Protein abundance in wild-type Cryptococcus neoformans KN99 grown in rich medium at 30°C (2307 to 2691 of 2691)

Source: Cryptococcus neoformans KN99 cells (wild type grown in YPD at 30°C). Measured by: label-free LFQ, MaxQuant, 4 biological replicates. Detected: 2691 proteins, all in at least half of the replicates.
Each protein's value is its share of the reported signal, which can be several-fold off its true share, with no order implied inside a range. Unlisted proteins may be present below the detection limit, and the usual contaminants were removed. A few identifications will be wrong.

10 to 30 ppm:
Gene,Accession,Protein
CMT1,J9VXB3,Copper metallothionein 1
CNAG_00054,J9VD36,DUF1264-domain-containing protein
CNAG_00083,J9VKK0,Spindle assembly checkpoint component MAD1
CNAG_00135,J9VDA7,Cyclophilin
CNAG_00172,J9VE51,Kinesin
CNAG_00317,J9VDU5,Wbp11/ELF5/Saf1 N-terminal domain-containing protein
CNAG_00322,J9VDU9,CRA domain-containing protein
CNAG_00342,J9VGL6,SUZ domain-containing protein
CNAG_00398,J9VGR1,SH3 domain-containing protein
CNAG_00411,J9VIX9,Nucleoporin p58/p45
CNAG_00429,J9VE31,tRNA-dihydrouridine(16/17) synthase [NAD(P)(+)]
CNAG_00434,J9VGU0,Arginine N-methyltransferase 2
CNAG_00436,J9VET3,Palmitoyltransferase
CNAG_00449,J9VGV1,20S-pre-rRNA D-site endonuclease NOB1
CNAG_00455,J9VE53,ubiquitinyl hydrolase 1
CNAG_00502,J9VEX9,Large subunit ribosomal protein L35
CNAG_00538,J9VLU4,"37S ribosomal protein mrp10, mitochondrial"
CNAG_00561,J9VED8,Histone acetyltransferase type B catalytic subunit
CNAG_00590,J9VLZ7,aminodeoxychorismate synthase
CNAG_00613,J9VF76,Cytosine deaminase
CNAG_00633,J9VHA5,Nucleolar 27S pre-rRNA processing Urb2/Npa2 C-terminal domain-containing protein
CNAG_00650,J9VJI7,GRAM domain-containing protein
CNAG_00667,J9VHE0,Uncharacterized protein
CNAG_00669,J9VFC7,Ribosome assembly protein 3
CNAG_00712,J9VER9,Spp2/MOS2 G-patch domain-containing protein
CNAG_00717,J9VES3,CUE domain-containing protein
CNAG_00756,J9VHP7,VanZ-like domain-containing protein
CNAG_00777,J9VFR6,CCR4-NOT transcriptional complex subunit CAF120
CNAG_00786,J9VF26,Uncharacterized protein
CNAG_00812,J9VFU2,Cohesin complex subunit SA-1/2
CNAG_00839,J9VMR8,Mitochondrial protein
CNAG_00862,J9VPB4,Rhodanese domain-containing protein
CNAG_00916,J9VL51,Transcription factor
CNAG_00929,J9VTZ0,Caffeine-induced death protein 2
CNAG_01125,J9VNM6,Uncharacterized protein
CNAG_01149,J9VNK4,Uncharacterized protein
CNAG_01157,J9VL70,Poly(A) RNA polymerase mitochondrial-like central palm domain-containing protein
CNAG_01203,J9VTB5,protein-tyrosine-phosphatase
CNAG_01314,T2BNM4,"Vacuolar protein, variant"
CNAG_01344,J9VMX4,Ysc84 actin-binding domain-containing protein
CNAG_01365,J9VKK4,Uncharacterized protein
CNAG_01408,J9VSN1,PH and SEC7 domain-containing protein
CNAG_01415,J9VKF0,Cytoplasmic protein
CNAG_01532,J9VTF5,phosphoinositide 5-phosphatase
CNAG_01596,J9W149,Ubiquinol-cytochrome c chaperone domain-containing protein
CNAG_01610,J9W163,Uncharacterized protein
CNAG_01644,J9VYV9,Uncharacterized protein
CNAG_01646,J9VWR2,Rab proteins geranylgeranyltransferase
CNAG_01677,J9VWX9,Protein YIF1
CNAG_01908,J9VZL0,Uroporphyrinogen-III synthase
CNAG_02000,J9W250,Short-chain dehydrogenase
CNAG_02006,J9VUQ1,Protein N-terminal amidase
CNAG_02095,J9VN82,Cyclin
CNAG_02121,J9VN61,Uncharacterized protein
CNAG_02227,J9VMW6,Uncharacterized protein
CNAG_02298,J9VSE9,Niemann-Pick C1 protein
CNAG_02303,J9VSE6,Pre-mRNA-splicing factor ATP-dependent RNA helicase PRP16
CNAG_02306,J9VQ43,Molybdopterin binding domain-containing protein
CNAG_02481,J9VRV6,Palmitoyltransferase
CNAG_02695,J9VQM3,Actin-related protein 5
CNAG_02698,J9VHT9,SGT1-domain-containing protein
CNAG_02777,J9VMW8,Phosphate:H symporter
CNAG_02827,J9VQ81,Ubiquitin-like protein Nedd8
CNAG_02866,J9VQ48,Pantothenate kinase
CNAG_02941,T2BLW8,PARP-type domain-containing protein
CNAG_02985,J9VH19,Splicing factor YJU2
CNAG_02988,J9VM79,Acetyltransferase
CNAG_03167,J9VUZ5,non-specific serine/threonine protein kinase
CNAG_03185,J9VPN7,Low temperature-responsive protein
CNAG_03235,J9VSU6,THO complex subunit 1
CNAG_03237,J9VQE6,Uncharacterized protein
CNAG_03273,J9VV82,Transcription initiation factor TFIID subunit 2
CNAG_03274,J9VXR7,"Solute carrier family 25 (Mitochondrial S-adenosylmethionine transporter), member 26"
CNAG_03281,T2BN16,"Glycine-rich RNA binding protein, variant 2"
CNAG_03291,J9VSZ0,PDZ GRASP-type domain-containing protein
CNAG_03324,J9VXW4,Uncharacterized protein
CNAG_03357,J9VQ36,Uncharacterized protein
CNAG_03364,J9VVE6,NADH dehydrogenase [ubiquinone] 1 alpha subcomplex subunit
CNAG_03383,J9VQR2,THUMP domain-containing protein
CNAG_03420,J9VVK0,Gly-Xaa carboxypeptidase
CNAG_03487,J9VQF6,DNAJ domain-containing protein
CNAG_03533,J9VR56,JmjC domain-containing histone demethylation protein 1
CNAG_03662,J9VFM9,Uncharacterized protein
CNAG_03670,J9VN93,non-specific serine/threonine protein kinase
CNAG_03738,J9VGG8,Pantetheine-phosphate adenylyltransferase
CNAG_03792,J9VL15,tRNA adenylyltransferase
CNAG_03841,J9VG39,Nitrogen regulatory protein areA GATA-like domain-containing protein
CNAG_03849,J9VNS6,Nuclear protein
CNAG_03862,J9VG55,BAG domain-containing protein
CNAG_03885,J9VNZ6,Cytoplasmic protein
CNAG_03964,J9VLL7,Zinc knuckle family protein
CNAG_03994,J9VLN6,Leucine carboxyl methyltransferase 1
CNAG_04023,J9VGK8,Zn(2)-C6 fungal-type domain-containing protein
CNAG_04062,J9VGP6,Ribosome biogenesis protein ENP2
CNAG_04070,J9VPF1,Mitochondrial escape protein 2
CNAG_04157,J9VR34,Kinetochore protein Mis12/MTW1
CNAG_04171,J9VR46,Protein ROT1
CNAG_04226,J9VRT6,U4/U6.U5 tri-snRNP-associated protein 1
CNAG_04234,J9VUA0,Uncharacterized protein
CNAG_04281,J9VRD5,Uncharacterized protein
CNAG_04286,J9VRE0,"DNA-directed RNA polymerase I, II, and III subunit RPABC3"
CNAG_04316,J9VRG6,NAD kinase
CNAG_04636,J9VY73,Metacaspase-1
CNAG_04647,J9W0J6,Glutathione synthetase
CNAG_04648,J9VY66,Sister chromatid cohesion protein PDS5
CNAG_04733,J9VVR6,DNA repair protein RAD5
CNAG_04748,J9VVQ3,Protein OS-9 homolog
CNAG_04936,J9VIC7,Condensin complex subunit 2
CNAG_04952,J9VJ13,ADP-ribosylation factor 6
CNAG_05098,J9VJG1,Ubiquitin-like modifier HUB1
CNAG_05137,J9VJ00,ER lumen protein-retaining receptor
CNAG_05151,J9VLW8,U3 small nucleolar RNA-associated protein 11
CNAG_05274,J9VJB2,non-specific serine/threonine protein kinase
CNAG_05384,J9VZD0,CDP-diacylglycerol-inositol 3-phosphatidyltransferase
CNAG_05428,J9VZH8,Transcription initiation factor TFIID subunit 5
CNAG_05513,J9W1S4,Septum-promoting GTP-binding protein 1
CNAG_05576,J9VXM0,Uncharacterized protein
CNAG_05579,J9VZX9,RNA-binding protein
CNAG_05611,J9W476,cysteine synthase
CNAG_05617,J9VX62,GPI ethanolamine phosphate transferase 3
CNAG_05619,J9W204,TPR repeat-containing protein
CNAG_05652,J9VXT6,Cytoplasmic protein
CNAG_05724,J9VNK2,Uncharacterized protein
CNAG_05752,J9VWJ2,Kinesin-like protein
CNAG_05769,J9VU01,Cytoplasmic protein
CNAG_05787,J9VRR8,Symplekin
CNAG_05816,J9VWP8,WD40 repeat-like protein
CNAG_05824,J9VPG2,WD-repeat protein 68
CNAG_05863,J9VNX2,Monopolin complex subunit Csm1/Pcs1 C-terminal domain-containing protein
CNAG_05920,J9VWZ2,tRNA(adenine(34)) deaminase
CNAG_05936,J9VX09,DNA-directed RNA polymerase subunit
CNAG_05975,J9VSB0,ribonuclease Z
CNAG_06063,J9VUY8,Cytochrome c oxidase assembly protein subunit 15
CNAG_06126,J9VY60,PinX1-related protein 1
CNAG_06142,J9VVT6,DNA polymerase alpha subunit B
CNAG_06228,J9VYG5,MIF4G/MA4 domain-containing protein
CNAG_06295,J9W301,Cytoplasmic protein
CNAG_06336,J9W0T8,"glucan endo-1,3-beta-D-glucosidase"
CNAG_06433,J9VYY9,AMP-binding protein
CNAG_06454,J9VWQ6,Serine/threonine-protein kinase RIO1
CNAG_06464,J9VZ15,DUF3752 domain-containing protein
CNAG_06552,J9VMY3,non-specific serine/threonine protein kinase
CNAG_06599,J9VTH5,DASH complex subunit ASK1
CNAG_06640,J9VW70,Carboxypeptidase
CNAG_06685,J9VND8,U2-associated protein SR140
CNAG_06686,J9VP07,FAM192A/Fyv6 N-terminal domain-containing protein
CNAG_06711,J9VG49,Signal recognition particle receptor subunit beta
CNAG_06738,J9VFD9,Exocyst complex protein EXO70
CNAG_06839,J9VK72,Phosphatidyl-N-methylethanolamine N-methyltransferase
CNAG_07317,J9VE78,Inositol polyphosphate-related phosphatase domain-containing protein
CNAG_07342,J9VDK2,Cytoplasmic protein
CNAG_07353,J9VEL9,Probable 26S proteasome regulatory subunit p27
CNAG_07408,J9VPY7,non-specific serine/threonine protein kinase
CNAG_07416,J9VQ33,Ribosomal RNA-processing protein 41
CNAG_07429,J9VKV1,asparagine--tRNA ligase
CNAG_07509,J9VJX0,Xaa-Pro aminopeptidase
CNAG_07536,J9VQR8,DNA-directed RNA polymerase I subunit RPA43
CNAG_07560,J9VKV9,BZIP domain-containing protein
CNAG_07609,J9VUA7,ATP-dependent RNA helicase
CNAG_07639,J9VM52,Triacylglycerol lipase
CNAG_07904,J9W2I2,DNA polymerase epsilon subunit D
NCS6,J9VMI4,Cytoplasmic tRNA 2-thiolation protein 1
PAN3,J9VXS7,PAN2-PAN3 deadenylation complex subunit PAN3

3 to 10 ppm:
Gene name,Protein id,Protein
CNAG_00008,J9VFL9,Cell cycle arrest in response to pheromone-related protein
CNAG_00009,J9VCZ8,Calcium-binding protein
CNAG_00142,J9VI44,Uncharacterized protein
CNAG_00184,J9VKW5,Pre-mRNA cleavage complex 2 protein Pcf11
CNAG_00193,J9VI93,GATA type zinc finger protein asd-4
CNAG_00243,J9VDN8,Uncharacterized protein
CNAG_00312,J9VGJ4,Protein transport protein BOS1
CNAG_00352,J9VDX1,A1 cistron-splicing factor AAR2
CNAG_00360,J9VLD7,Nuclear protein SNF4
CNAG_00383,J9VGP8,Phospholipid-transporting ATPase
CNAG_00388,J9VGQ3,1-phosphatidylinositol-4-phosphate 5-kinase
CNAG_00458,J9VLM4,Transcriptional regulatory protein RXT2 N-terminal domain-containing protein
CNAG_00467,T2BQB7,Cytochrome b5 heme-binding domain-containing protein
CNAG_00473,J9VLN5,Dolichyl-diphosphooligosaccharide--protein glycosyltransferase subunit OST2
CNAG_00525,J9VH06,"Dynein light intermediate chain 1, cytosolic"
CNAG_00576,J9VEE9,Mitochondrial protein
CNAG_00577,J9VF45,WIBG Mago-binding domain-containing protein
CNAG_00592,J9VEG0,Dolichol-phosphate mannosyltransferase
CNAG_00634,T2BQL3,Uncharacterized protein
CNAG_00635,J9VF94,Cytoplasmic protein
CNAG_00673,J9VEN2,Cytoplasmic protein
CNAG_00680,T2BQM3,"Kinetochore protein Nuf2, variant"
CNAG_00732,T2BQI8,BZIP domain-containing protein
CNAG_00810,J9VHU0,Polynucleotide kinase 3'-phosphatase
CNAG_00852,J9VFX2,Phosphatidate cytidylyltransferase
CNAG_00875,J9VRK9,Rab family protein
CNAG_00931,J9VLQ9,Trafficking protein particle complex subunit
CNAG_00972,J9VTX1,Casein kinase substrate phosphoprotein PP28 domain-containing protein
CNAG_00991,J9VNZ1,Flap endonuclease 1
CNAG_01057,J9VR47,COP9 signalosome complex subunit 2
CNAG_01096,J9VTK5,Uncharacterized protein
CNAG_01107,J9VR06,1-acyl-sn-glycerol-3-phosphate acyltransferase
CNAG_01123,J9VLA4,DRAP deaminase
CNAG_01129,J9VKM6,Terpene cyclase/mutase family member
CNAG_01142,J9VL86,Endoplasmic reticulum protein
CNAG_01188,J9VTC7,Peroxin-19
CNAG_01201,J9VKF6,Transcription factor CBF/NF-Y/archaeal histone domain-containing protein
CNAG_01202,J9VNF4,Mtf2-like C-terminal domain-containing protein
CNAG_01265,J9VKA8,Charged multivesicular body protein 6
CNAG_01351,J9VKM0,5'-deoxynucleotidase
CNAG_01477,J9VYF7,serine C-palmitoyltransferase
CNAG_01536,J9VWE5,Myosin heavy chain
CNAG_01591,J9W144,Vacuolar import and degradation protein 21
CNAG_01615,J9W167,Aldo-keto reductase
CNAG_01728,J9W1I8,SH3 domain-containing protein
CNAG_01778,J9W1L8,Mitochondrial carrier protein
CNAG_01810,J9VX92,DNA-directed RNA polymerase subunit
CNAG_01848,J9VUW2,Protein SQS1
CNAG_01868,J9VZI0,Protein KTI12
CNAG_01911,J9VUH1,Uncharacterized protein
CNAG_02021,J9VT47,N-terminal acetyltransferase A complex catalytic subunit Ard1
CNAG_02032,J9VNF0,Nuclear export factor
CNAG_02149,J9VQH5,"Succinate dehydrogenase assembly factor 4, mitochondrial"
CNAG_02173,J9VME0,Transporter particle component
CNAG_02187,J9VN08,Protein YIP
CNAG_02190,J9VV92,COX assembly mitochondrial protein
CNAG_02193,J9VMC1,Kinetochore protein SPC25
CNAG_02215,J9VV71,Transcriptional activator
CNAG_02269,J9VM57,Autophagy-related protein 18
CNAG_02282,J9VV13,Inactive metallocarboxypeptidase ECM14
CNAG_02307,J9VUY9,L-serine ammonia-lyase
CNAG_02313,T2BNX4,VPS37 C-terminal domain-containing protein
CNAG_02344,J9VUW0,uracil phosphoribosyltransferase
CNAG_02358,J9VPZ9,MRP family ATP-binding protein
CNAG_02428,J9VPU0,GC-rich sequence DNA-binding factor
CNAG_02454,J9VUL3,H/ACA ribonucleoprotein complex non-core subunit NAF1
CNAG_02491,J9VM68,Non-structural maintenance of chromosomes element 4
CNAG_02511,J9VPG9,Mitogen-activated protein kinase
CNAG_02522,J9VPF8,"Solute carrier family 25 (Mitochondrial iron transporter), member 28/37"
CNAG_02685,J9VHV3,FAS1 domain-containing protein
CNAG_02711,J9VIG6,Uncharacterized protein
CNAG_02826,J9VK96,"Amino-acid acetyltransferase, mitochondrial"
CNAG_02854,J9VI14,thioredoxin-dependent peroxiredoxin
CNAG_02879,J9VHC7,"Chloride channel protein, nucleotide-sensitive, 1A"
CNAG_02907,J9VMF2,tRNA (guanine(9)-N1)-methyltransferase
CNAG_03033,J9VPM9,Protein arginine methyltransferase NDUFAF7
CNAG_03147,J9VQ40,Rhomboid-like protein
CNAG_03149,J9VXF8,BRCA1-associated protein
CNAG_03246,J9VPT6,18S rRNA biogenesis protein RCL1
CNAG_03323,J9VVB7,Histone chaperone domain-containing protein
CNAG_03403,J9VT80,Mitochondrial protein
CNAG_03409,J9VQU1,"Osomolarity two-component system, response regulator SKN7"
CNAG_03444,J9VVM6,"Prefoldin, alpha subunit"
CNAG_03452,J9VQB9,AFG1 family mitochondrial ATPase
CNAG_03631,J9VKJ4,Integral membrane protein
CNAG_03644,J9VKK8,CAP64 gene product-related
CNAG_03760,J9VIM2,RAD50-interacting protein 1
CNAG_03763,J9VKY0,IQ domain-containing GTPase activating protein
CNAG_03805,J9VIR4,Vacuolar calcium ion transporter
CNAG_03836,J9VG35,Uncharacterized protein
CNAG_03840,J9VIV1,Pre-mRNA-splicing factor CWC26
CNAG_03979,J9VLM6,GPN-loop GTPase 3
CNAG_03999,J9VLP1,Cupin 2 conserved barrel domain-containing protein
CNAG_04049,J9VLS9,Serine/threonine protein phosphatase 5 phosphatase
CNAG_04073,J9VHC5,Pentatricopeptide repeat protein
CNAG_04078,J9VHC9,Oligosaccharyltransferase complex subunit gamma
CNAG_04121,J9VRG4,Uncharacterized protein
CNAG_04149,J9VWA6,Nuclear pore complex protein
CNAG_04158,J9VRN3,Protein HIR
CNAG_04170,J9VYX0,DNA damage-binding protein CMR1
CNAG_04177,T2BN60,"COP9 signalosome complex subunit 7, variant"
CNAG_04237,J9VWK2,ABM domain-containing protein
CNAG_04248,J9VZ27,ubiquitinyl hydrolase 1
CNAG_04288,J9VWP1,Fe-S protein assembly co-chaperone HscB
CNAG_04291,J9VRE4,Glycosyl-hydrolase
CNAG_04310,J9VUG2,ABC transporter domain-containing protein
CNAG_04352,J9VS43,Zinc-finger protein
CNAG_04372,J9VS63,"DNA-directed RNA polymerases I, II, and III subunit RPABC2"
CNAG_04494,J9VSG7,U1 small nuclear ribonucleoprotein C
CNAG_04502,J9VUX5,Peptide hydrolase
CNAG_04662,J9W0I2,Chromosome transmission fidelity protein 4
CNAG_04720,J9VTC5,GTPase activating protein
CNAG_04742,J9VSR6,DNA primase large subunit
CNAG_04824,J9VVI3,Spindle assembly checkpoint component MAD1
CNAG_04875,J9VV97,Uncharacterized protein
CNAG_04944,J9VR64,Uncharacterized protein
CNAG_05004,J9VNT2,GTP-binding protein LepA
CNAG_05034,J9VNV9,Ubiquitin-conjugating enzyme family protein
CNAG_05062,J9VLK1,Conserved oligomeric Golgi complex subunit 2
CNAG_05193,J9VJR6,Endoplasmic reticulum-Golgi intermediate compartment protein 2
CNAG_05196,J9VM13,Nuclear cap-binding protein subunit 2
CNAG_05243,J9VJV0,Xylulose kinase
CNAG_05265,J9VJW9,Uncharacterized protein
CNAG_05270,J9VJX3,tRNA pseudouridine13 synthase
CNAG_05296,J9VJD4,Metallochaperone
CNAG_05312,J9VPN6,Macrofage activating glycoprotein
CNAG_05359,J9VZA3,Non-structural maintenance of chromosomes element 1 homolog
CNAG_05468,J9VXE1,Apurinic-apyrimidinic endonuclease 1
CNAG_05469,J9W1P3,RING-type E3 ubiquitin transferase
CNAG_05515,J9VZS9,Uncharacterized protein
CNAG_05526,J9VWX7,Ino eighty subunit 2
CNAG_05544,J9VZV3,Integral membrane protein
CNAG_05566,J9VXL2,SWR1-complex protein 5
CNAG_05585,J9VX31,Arf/Sar family protein
CNAG_05657,J9VXU1,Cytoplasmic protein
CNAG_05678,J9VRI0,Membrane protein
CNAG_05703,J9VRK0,Rho GTPase activator
CNAG_05719,J9VNJ8,Rubisco LSMT substrate-binding domain-containing protein
CNAG_05726,J9VTW6,ER membrane protein complex subunit 3
CNAG_05731,J9VTX0,Glyoxal oxidase
CNAG_05733,J9VRM1,Cytoplasmic protein
CNAG_05776,J9VRQ9,THO complex subunit 7
CNAG_05794,J9VPD2,Mps1 binder
CNAG_05843,J9VNV7,Translation initiation factor 4E
CNAG_05846,J9VWS2,Ubiquitin-conjugating enzyme E2 O
CNAG_05880,J9VUB0,Early meiotic induction protein 1
CNAG_05913,J9VPP3,Alpha-glucosidase
CNAG_05917,J9VP26,Large ribosomal subunit protein mL59 domain-containing protein
CNAG_05968,J9VUJ0,Cell division control protein 42
CNAG_06056,J9VVI8,"Dol-P-Man:Man(5)GlcNAc(2)-PP-Dol alpha-1,3-mannosyltransferase"
CNAG_06064,J9VVJ7,Protein-tyrosine phosphatase
CNAG_06145,J9VY80,Uncharacterized protein
CNAG_06157,J9W0C5,Uncharacterized protein
CNAG_06185,T2BPW2,Coiled-coil domain-containing protein 43
CNAG_06192,J9W2S2,Uncharacterized protein
CNAG_06195,J9VW14,Chromatin target of PRMT1 protein C-terminal domain-containing protein
CNAG_06226,J9W0I3,NADH dehydrogenase (Ubiquinone) 1 alpha subcomplex 5
CNAG_06327,J9W323,DNA-binding protein creA
CNAG_06357,J9W343,Probable RNA polymerase II nuclear localization protein SLC7A6OS
CNAG_06360,J9VWG5,Alcohol dehydrogenase
CNAG_06378,J9VYU2,Uncharacterized protein
CNAG_06428,J9VYY5,Ubiquitin thioesterase OTU
CNAG_06471,J9VWS0,Small subunit ribosomal protein S12
CNAG_06499,J9W164,Phosphatidic acid phosphatase type 2/haloperoxidase domain-containing protein
CNAG_06553,J9VNK5,Association with the SNF1 complex (ASC) domain-containing protein
CNAG_06592,J9VN52,E2 ubiquitin-conjugating enzyme
CNAG_06607,J9VNU7,DNA polymerase
CNAG_06687,J9VTQ6,Pericentrin/AKAP-450 centrosomal targeting domain-containing protein
CNAG_06694,J9VRG7,5-hydroxyisourate hydrolase
CNAG_06732,J9VFE3,Autophagy-related protein 2
CNAG_06737,J9VG33,Probable vacuolar protein sorting-associated protein 16 homolog
CNAG_06739,J9VI45,Dethiobiotin synthase
CNAG_06790,J9VMU9,Uncharacterized protein
CNAG_06796,J9VK82,Serine/arginine repetitive matrix protein 1
CNAG_06897,J9VIW4,Uncharacterized protein
CNAG_06902,J9VIW9,PH domain-containing protein
CNAG_06914,J9VR27,Tubulin gamma chain
CNAG_06916,J9VI97,C3H1-type domain-containing protein
CNAG_06922,J9VNJ6,Anon-23da protein
CNAG_06963,J9VHF5,Sugar transporter
CNAG_07381,J9VJR8,RNA helicase
CNAG_07411,J9VMK9,[histone H3]-trimethyl-L-lysine(4) demethylase
CNAG_07517,J9VK88,Uncharacterized protein
CNAG_07530,J9VN63,TPR-like protein
CNAG_07532,J9VKT5,Chromatin modification-related protein
CNAG_07593,J9VTP6,BZIP domain-containing protein
CNAG_07635,J9VMS7,Kinetochore protein NDC80
CNAG_07681,J9VPL5,MAGE domain-containing protein
CNAG_07744,J9VYF4,1-phosphatidylinositol 4-kinase
CNAG_07752,J9VTS8,UDP-galactopyranose mutase
CNAG_07859,J9VT50,RING-type E3 ubiquitin transferase
CNAG_07967,T2BLS5,PHD-type domain-containing protein
T2BMW7,T2BMW7,
TAH18,J9VNL2,NADPH-dependent diflavin oxidoreductase 1
yap1,J9VEC2,AP-1-like transcription factor yap1

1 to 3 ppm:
Gene,Accession,Protein
CHS5,J9VNT4,Chitin synthase 5
CNAG_00194,J9VKX3,Uncharacterized protein
CNAG_00271,J9VIK6,INO80 complex subunit C
CNAG_00514,J9VLR9,GATA-type domain-containing protein
CNAG_00594,J9VJE2,sterol esterase
CNAG_00606,J9VH83,Transcription initiation factor TFIID subunit 7
CNAG_01165,J9VTE7,D-erythro-sphingosine kinase
CNAG_01579,J9VYQ4,Vacuolar membrane-associated protein IML1
CNAG_01630,J9W183,Polyadenylation factor subunit 2
CNAG_01869,J9W1T8,J domain-containing protein
CNAG_02508,J9VRS1,N-acetyltransferase domain-containing protein
CNAG_02782,J9VQF7,Cytoplasmic protein
CNAG_03240,J9VSV0,"alpha-1,2-Mannosidase"
CNAG_03352,J9VQ31,BolA protein
CNAG_03527,J9VQJ7,RING-type E3 ubiquitin transferase
CNAG_03665,J9VN89,RNA helicase
CNAG_04067,J9VGQ0,"Haloacid dehalogenase, type II"
CNAG_04654,J9VTH8,UNC-50 family protein
CNAG_05181,J9VLZ8,White collar 1 protein
CNAG_05607,J9W473,Cytoplasmic protein
CNAG_05994,J9VUT3,Multidrug transporter
CNAG_06725,J9VKD6,DNA-directed DNA polymerase
CNAG_06993,J9VW17,Uncharacterized protein
CNAG_07437,J9VL54,3-keto sterol reductase
CNAG_07780,J9VXB2,"(2E,6E)-farnesyl diphosphate synthase"
CNAG_07978,T2BNT5,Uncharacterized protein
YAF9,J9VUC6,Protein AF-9 homolog